Title: Danio rerio sncb (Beta-synuclein)

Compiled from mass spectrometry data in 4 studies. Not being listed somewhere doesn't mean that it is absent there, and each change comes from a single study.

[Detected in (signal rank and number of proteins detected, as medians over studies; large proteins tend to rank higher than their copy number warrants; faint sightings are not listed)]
telencephalon — no. 220 of 420 (2 studies, 19 to 410)
eye — no. 680 of 2700 (1 study)
tectum and habenula — no. 420 of 720 (1 study)
larval trunk — no. 1500 of 5700 (1 study)